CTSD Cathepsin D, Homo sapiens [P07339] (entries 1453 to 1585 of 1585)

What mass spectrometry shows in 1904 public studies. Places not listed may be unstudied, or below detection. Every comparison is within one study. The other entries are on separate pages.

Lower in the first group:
imatinib-resistant ImR vs parental K562, both drug-free, in human K562 chronic myeloid leukemia cells and their imatinib-resistant derivative ImR: 1.7-fold (n=4)
squamous cell carcinoma vs adenocarcinoma, in early-stage non-small cell lung cancer tumours: 1.4-fold (n=32)
transformed M1B26 cells vs MCF10A cells, in FACS-sorted green-labelled human M1B26 cells (transformed MCF10A derivative) vs FACS-sorted red-labelled human MCF10A breast epithelial cells: 1.5-fold (n=5)
stimulation (anti-CD3/CD28, IL-12, IL-18, 18 h) vs IL-2 only, in IL-2 expanded human MAIT cells isolated from blood and cultured: 2.1-fold (n=4)
TGF-β1 (10 days) vs untreated, in human MCF10A cells: 1.4-fold (n=2)
co-culture with neural progenitor cells vs spheroids alone, in human MCF-7 breast cancer cells FACS-sorted from 3D spheroids: 1.7-fold (n=4)
ruxolitinib vs untreated, both in hypoxia (1% O2), in mitochondria isolated from human MCF-7 cells: 1.9-fold
long-term estrogen-deprived (LTED) vs parental, both serum-starved and unstimulated, in human MCF7 breast cancer cells: 2.1-fold (n=3)
tamoxifen-resistant (TAMR) vs parental, both serum-starved and unstimulated, in human MCF7 breast cancer cells: 3-fold (n=3)
long-term estrogen-deprived (LTED) cells in their own estrogen-free medium vs parental cells in normal medium, in human MCF7 breast cancer cells: 2-fold (n=3)
tamoxifen-resistant (TAMR) cells with 4-hydroxytamoxifen vs parental cells in normal medium, in human MCF7 breast cancer cells: 3.1-fold (n=3)
long-term estrogen deprivation vs parental regular medium, in human MCF7 breast cancer cells: 2-fold (n=3)
cisplatin-resistant vs cisplatin-sensitive, in human MDA-MB-231 triple-negative breast cancer cells: 1.5-fold (n=3)
palbociclib (7 days) vs DMSO, in serum-free culture medium of human MDA-MB-231 breast cancer cells: 1.3-fold (n=3)
CPYPP (10 µM, 24 h) vs untreated, in human MDA-MB-435 cells: 1.7-fold (n=2)
LPS (100 ng/ml, 4 h) vs unstimulated, in CD14+ monocytes purified from human peripheral blood and cultured 4 h in RPMI with 5% FCS: 2-fold (n=5)
M1 polarization (LPS + IFN-gamma) vs M2 polarization (IL-4 + IL-13), in in vitro polarized macrophages derived from blood monocytes of healthy donors: 2-fold (n=3)
neural progenitor cells vs pluripotent stem cells, in neural progenitor cells differentiated from human induced pluripotent stem cells vs human induced pluripotent stem cells: 2.4-fold (n=6)
day 59 duct-like organoids vs day 13 pancreatic progenitors, in pancreatic cells differentiated in vitro from human embryonic stem cell line HUES8: 1.5-fold (n=3)
signet ring carcinoma cells vs non-cancerous epithelial cells, in laser-microdissected cells from formalin-fixed prostate tissue of a patient with signet ring cell carcinoma: 2.2-fold (n=3)
day 18 vs day 0 of neuronal induction, 3D culture, in human ReNcell neural stem cells differentiated into neurons: 1.4-fold (n=2)
12 h after enzymatic dissociation vs undissociated monolayer, in human induced pluripotent stem cell-derived retinal pigment epithelium monolayers: 1.7-fold (n=3)
48 h after enzymatic dissociation vs undissociated monolayer, in human induced pluripotent stem cell-derived retinal pigment epithelium monolayers: 2.6-fold (n=3)
HFrEF with right ventricular dysfunction vs non-failing donor hearts, in right ventricular myocardium of human hearts: 1.8-fold (n=10)
enlarged cells vs contact-inhibited cells, both in palbociclib for 6 days, in human RPE1 cells arrested in G1 with palbociclib: 3.2-fold (n=3)
KSFM vs MEM culture medium in RWPE-1 cells, in human RWPE-1 benign prostate epithelial cells: 1.6-fold (n=3)
lapatinib plus human serum vs lapatinib alone, in human SK-BR-3 breast cancer cells: 1.5-fold (n=2)
leiomyosarcoma vs undifferentiated pleomorphic sarcoma, in formalin-fixed paraffin-embedded soft tissue sarcoma tumours from patients: 2.2-fold (n=10)
synovial sarcoma vs undifferentiated pleomorphic sarcoma, in formalin-fixed paraffin-embedded soft tissue sarcoma tumours from patients: 2.2-fold (n=8)
periprosthetic joint infection vs non-infectious arthroplasty failure, in sonicate fluid from arthroplasty components removed at revision surgery from people: 3.2-fold (n=24)
4 days vs 0 min of differentiation, in human pluripotent stem cells differentiating into cerebral organoids: 1.5-fold (n=4)
SW620 vs SW480 cells, in human SW620 colorectal adenocarcinoma cells vs human SW480 colorectal adenocarcinoma cells: 1.6-fold (n=3)
chronic vs acute stimulation at day 6, in in vitro stimulated primary human T cells: 2.2-fold (n=3)
chronic vs acute stimulation at day 8, in in vitro stimulated primary human T cells: 2.2-fold (n=3)
Sjögren's syndrome dry eye vs healthy subjects, in tear fluid collected on Schirmer strips from human adults: 2.6-fold (n=6)
TNF plus cycloheximide (24 h) vs before treatment, in culture supernatant of human THP-1 cells: 3.6-fold (n=4)
M2-like polarization (IL-4 + IL-13) vs M0 macrophages, in PMA-differentiated human THP-1 macrophages: 1.7-fold (n=3)
CPSF6 knockdown vs non-silencing control, both at 32 °C, in human U-2 OS osteosarcoma cells: 1.6-fold (n=4)
CPSF6 knockdown vs non-silencing control, both at 39 °C, in human U-2 OS osteosarcoma cells: 1.5-fold (n=4)
32 °C vs 37 °C in non-silencing control cells, in human U-2 OS osteosarcoma cells: 1.5-fold (n=4)
32 °C vs 37 °C in CPSF6 knockdown cells, in human U-2 OS osteosarcoma cells: 1.7-fold (n=4)
proliferative diabetic retinopathy vs age-related macular degeneration, in vitreous humor of patients undergoing vitrectomy, depleted of abundant proteins: 1.8-fold (n=3)

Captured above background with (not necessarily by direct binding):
ILS-1 probe with UV crosslinking vs DMSO, in avidin pull-downs of the soluble fraction from human A549 cells: 8.3-fold (n=6)
ILS-2 probe vs DMSO, in avidin pull-downs of the soluble fraction from human A549 cells: 3.7-fold (n=6)
CD9-TurboID vs cytosolic TurboID, 60 min biotin, in streptavidin pull-downs of biotinylated proteins from CD9-knockout human A549 lung epithelial cells: 9.8-fold (n=3)
TMEM192-HA Lyso-IP of wild type cells vs cells without HA tag, in anti-HA Lyso-IP from human ARPE19 cells: 6.7-fold (n=4)
biotin-labelled surface pull-down vs no-biotin control, in surface-biotinylated proteins from immortalized human astrocyte cell line: quantified only in Astro biotin (n=3)
RP11-433J24.5 microprotein pull-down vs FLAG control, in anti-FLAG pull-downs from human cells expressing FLAG-tagged constructs: quantified only in RP11-433J24.5 bait (n=3)
IL-23alpha co-IP vs empty vector, both UV-irradiated, in co-immunoprecipitates from transfected human cells: 9.8-fold (n=3)
Sid bait pull-down vs resin without bait, untreated cells, in Sid-bait resin pull-downs from human cultured cells: quantified only in untreated, Sid (n=3)
Sid bait pull-down vs resin without bait, monensin-treated cells, in Sid-bait resin pull-downs from human cultured cells: quantified only in monensin, Sid (n=3)
x-alk-IAA probe with UV vs DMSO vehicle, in neutravidin pull-downs of clicked probe-labeled proteins from human epithelial cancer cells: 49-fold (n=4)
x-alk-IAA probe with UV vs without UV, in neutravidin pull-downs of clicked probe-labeled proteins from human epithelial cancer cells: 33-fold (n=4)
x-alk-TA probe with UV vs without UV, in neutravidin pull-downs of clicked probe-labeled proteins from human epithelial cancer cells: 9.4-fold (n=4)
HA lysosome IP vs FLAG control IP, both DMSO-treated, in lysosome immunoprecipitates (LysoIP, HA-tagged) from patient-derived glioblastoma stem-like cells vs FLAG-tag control immunoprecipitates from patient-derived glioblastoma stem-like cells: 27-fold (n=4)
HA lysosome IP vs FLAG control IP, both mepazine-treated, in lysosome immunoprecipitates (LysoIP, HA-tagged) from patient-derived glioblastoma stem-like cells vs FLAG-tag control immunoprecipitates from patient-derived glioblastoma stem-like cells: 8.9-fold (n=4)
HUWE1 pull-down vs IgG control, HUWE1-WT cells, in immunoprecipitates from human HCT116 cells with the wild-type HUWE1 cysteine re-introduced at the endogenous locus: quantified only in WT HUWE1 IP (n=3)
ALFA-calnexin pull-down vs empty vector pull-down, in anti-ALFA pull-downs from human HEK293T CNX knockout cells: quantified only in ALFA-CNX (n=3)
TMEM192-3xHA vs TMEM192-2xFLAG IP, in parental cells, in lysosome immunoprecipitations from human 293T cells expressing tagged TMEM192: 210-fold (n=4)
TMEM192-3xHA vs TMEM192-2xFLAG IP, in TECPR2 mutant cells, in lysosome immunoprecipitations from human 293T cells expressing tagged TMEM192: 140-fold (n=4)
biotinylated glycoproteins vs non-biotinylated background, TECPR2 mutant cells, in culture medium of human 293T cells: 6.7-fold (n=4)
EMC1-myc (Bpa variants) pull-down vs empty vector control, in anti-myc pull-downs from human HEK293T cells: 5.2-fold (n=4)
NUDT5 Y74F-3xFlag pull-down vs untagged control pull-down, in anti-FLAG pull-downs from human HEK293T cells: 2.2-fold (n=3, technical repeats)
N3pSof probe (100 µM) vs DMSO, in probe-labelled protein enrichments from human HEK293T cells: 2.8-fold (n=4)
N3pSof probe (200 µM) vs DMSO, in probe-labelled protein enrichments from human HEK293T cells: 4.3-fold (n=4)
proN6pA probe (100 µM) vs DMSO, in probe-labelled protein enrichments from human HEK293T cells: 7.2-fold (n=4)
probe OXS008450 (5 uM) pull-down vs DMSO vehicle, in photo-affinity probe pull-downs from human HL-60 cells: quantified only in Probe (n=3)
1 µM vioprolide A photoprobe pull-down vs DMSO, in vioprolide A photoprobe pull-downs from human Jurkat cells: 2.5-fold (n=3)
2 µM vioprolide A photoprobe pull-down vs DMSO, in vioprolide A photoprobe pull-downs from human Jurkat cells: 5.7-fold (n=3)
3D spheroids (tumor-initiating cell enriched) vs 2D culture, in human L3.6pl pancreatic cancer cells: 1.6-fold (n=2)
3D spheroids (tumor-initiating cell enriched) vs 2D culture, in human L3.6sl pancreatic cancer cells: 2.1-fold (n=2)
DDR1 pY484 phosphopeptide pull-down vs blocked beads, in pull-downs from a mixed lysate of human Jurkat, MCF-7, MV4-11 and SK-N-BE2 cells: 2.1-fold (n=14, technical repeats)
galectin-9 IP vs isotype IgG IP, in anti-galectin-9 immunoprecipitates from human monocyte-derived dendritic cells vs anti-IgG isotype control immunoprecipitates from human monocyte-derived dendritic cells: quantified only in Gal9 IP (n=3)
biotin-labelled surface pull-down vs no-biotin control, in surface-biotinylated proteins from human NCH82 glioblastoma cells: quantified only in NCH82 biotin (n=3)
Ac4GalNAz-labelled pull-down vs vehicle (DMSO) pull-down, in streptavidin pull-downs of newly synthesized extracellular matrix proteins from human NCI-H358 lung carcinoma cell tumoroids: 2.3-fold (n=4)
3D spheres enriched for cancer stem cells vs adherent 2D culture, in primary high-grade serous ovarian cancer cells derived from patient ascites and cultured ex vivo: 2.9-fold (n=10)
probe 2 vs Navtemadlin alone without probe, in streptavidin-enriched proteins from human SJSA-1 cells photo-crosslinked with clickable probes: 4.6-fold (n=4)
PP-2 probe (5 µM) vs null probe (20 µM), in biotin-azide Neutravidin pull-downs of photo-crosslinked probe-labelled proteins from human SJSA-1 cells: 2.7-fold (n=4)
Myc-PKC alpha wild-type pull-down vs empty vector pull-down, in anti-Myc pull-downs from human U87MG glioblastoma cells transfected with Myc-tagged PKC alpha constructs: 2-fold (n=3)

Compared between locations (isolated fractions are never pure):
late vs early endosomes, infected without amphotericin B, in Homo sapiens A549 cells: 6.5-fold higher (n=3)
adipocyte-fraction EVs vs stromal vascular fraction EVs, in Homo sapiens extracellular vesicles: 2.2-fold lower (n=11)
milk fat globule membrane fraction vs intact milk fat globules, in washed milk fat globules from human breast milk: 2.4-fold lower (n=12)
immune-enriched vs tumor-enriched cellular neighborhood, in archival FFPE triple-negative breast cancer tissue, laser-microdissected cellular neighborhoods: 5.2-fold higher (n=4)
CAF secretome vs colorectal cancer cell secretome, in Homo sapiens culture medium: 1.7-fold lower (n=9)
P1 subpopulation vs unfractionated bulk sEVs, in Homo sapiens cardiac progenitor cells extracellular vesicles: 2.7-fold lower (n=4)
P1 vs P2 subpopulation, in small extracellular vesicles from human cardiac progenitor cell cultures, SEC-separated: 1.9-fold lower (n=4)
nucleus vs cytosol, resting cells, in Homo sapiens CD4+ T cells: 2.7-fold lower (n=3)
membrane/organelle fraction vs cytosol, resting cells, in Homo sapiens CD4+ T cells: 1.4-fold lower (n=3)
CD8+ T cells vs B cells, in Homo sapiens: 2.7-fold higher (n=4)
artery vs adjacent parenchyma, non-demented control, in Homo sapiens: 1.9-fold higher (n=4)
nucleus vs cytoplasm in mock-infected cells, in Homo sapiens cultured cells: 3.5-fold lower (n=4)
cultured fibroblasts vs cultured keratinocytes, in Homo sapiens: 2.1-fold lower (n=5)
exomeres vs extracellular vesicle pellet, 2D culture, in conditioned medium of human DiFi colorectal cancer cells: 2.4-fold higher (n=3)
supermeres vs extracellular vesicle pellet, 2D culture, in conditioned medium of human DiFi colorectal cancer cells: 6-fold higher (n=3)
supermeres vs extracellular vesicle pellet, 3D culture, in conditioned medium of human DiFi colorectal cancer cells: 4-fold higher (n=3)
heavy EVs vs small EVs, in conditioned medium of human DiFi colorectal cancer cells grown in a 3D hollow-fiber bioreactor: 9.6-fold higher (n=4)
non-vesicular fraction vs small EVs, in conditioned medium of human DiFi colorectal cancer cells grown in a 3D hollow-fiber bioreactor: 3.3-fold higher (n=4)
FOXJ1-positive vs FOXJ1-negative epithelium, in laser-microdissected epithelial cells from human fallopian tube lesions and high-grade serous carcinoma: 2.4-fold higher (n=25)
fibroblasts vs embryonic stem cells, in Homo sapiens: 1.6-fold higher (n=3)
fibroblastic foci vs IPF alveoli, in laser-capture microdissected formalin-fixed lung tissue from humans: 2.2-fold lower (n=12)
fibroblasts vs iPSCs, in Homo sapiens: 1.8-fold higher (n=3)
nuclear vs cytoplasmic fraction, mock-infected, in Homo sapiens foreskin fibroblasts: 6-fold lower (n=3)
plasma membrane vs crude membrane in hCMEC/D3 cells, in Homo sapiens hCMEC/D3 cells: 1.5-fold lower (n=3)
nuclear fraction vs cytoplasmic fraction, in Homo sapiens HEK293F cells: 18-fold lower (n=4)
microsomes vs cell lysate, in human HEK293T cells expressing cleavable epitope-tagged REEP5: 1.4-fold higher (n=3)
microsomes vs cell lysate, in human HEK293T cells expressing cleavable epitope-tagged SEC61b: 1.5-fold higher (n=3)
hepatic stellate cells vs hepatocytes, in Homo sapiens: 3.4-fold lower (n=3)
HepG2 cells vs PH5CH hepatocytes, in Homo sapiens: 1.9-fold higher (n=3)
HT-29 cells vs iPSCs, in Homo sapiens: 1.5-fold higher (n=3)
Huh-7 Lunet hepatoma cells vs HEK293 cells, in Homo sapiens: 5.2-fold higher (n=4)
hiPS cells vs HEK293 cells, both carrying inducible KRAB-dCas9, in Homo sapiens: 3.1-fold higher (n=3)
neurites vs somata, wild-type ZNF804A, in Homo sapiens iPSC-derived cortical neurons: 2.1-fold lower (n=5)
KURAMOCHI vs OVSAHO cells, in Homo sapiens: 2-fold lower (n=6)
KURAMOCHI vs CAOV3 cells, in Homo sapiens: 1.8-fold lower (n=6)
left atrium vs left ventricle, in human heart tissue biopsies from patients undergoing mitral valve surgery: 2.7-fold lower (n=3)
liver sinusoidal endothelial cells vs hepatocytes, in Homo sapiens: 10-fold lower (n=3)
low-density vs normal-density neutrophils, both after surgery, in Homo sapiens: 2.3-fold higher (n=4)
MCF-7 vs HEK293 cells, in Homo sapiens: 8.7-fold higher (n=3)
MoVes vs small EVs, in extracellular vesicles from human MDA-MB-231 breast cancer cells: 2.6-fold higher (n=3)
nucleus vs whole cell input, in human neural stem cells: 2.4-fold lower (n=4)
nucleus vs cytosol, in human neural stem cells: 2.8-fold lower (n=4)
hSYN1::dTomato+ neurons vs SOX2::EGFP+ progenitors at day 60, in Homo sapiens: 1.4-fold higher (n=3)
hSYN1::dTomato+ neurons vs SOX2::EGFP+ progenitors at day 120, in Homo sapiens: 1.3-fold higher (n=3)
RKO cells vs iPSCs, in Homo sapiens: 1.7-fold lower (n=3)
RS4;11 B-ALL cells vs EBV B lymphoblastoid cells, in Homo sapiens cell surface: 3.7-fold higher (n=3)
small membrane-bound remnants vs cell lysate, in human SW480 colorectal cancer cells: 9.5-fold lower (n=3)
synovial fluid vs blood plasma, in Homo sapiens: 2.9-fold higher (n=9)
extruded nanovesicles vs whole cell lysate, in Homo sapiens trophectoderm stem cells: 2.7-fold lower (n=5)
extracellular vesicles vs whole cell lysate, in Homo sapiens trophectoderm stem cells: 5-fold lower (n=6)
type 2 vs type 1 fibres, before training, in Homo sapiens: 1.7-fold lower (n=4)
U-937 cells vs Jurkat cells, in Homo sapiens: 6-fold higher (n=3, technical repeats)
whole adipose tissue vs stromal vascular fraction, in Homo sapiens: 1.9-fold lower (n=7)
ZR-75 exosomes vs MCF7 exosomes, in Homo sapiens extracellular vesicles: 5.5-fold higher (n=4)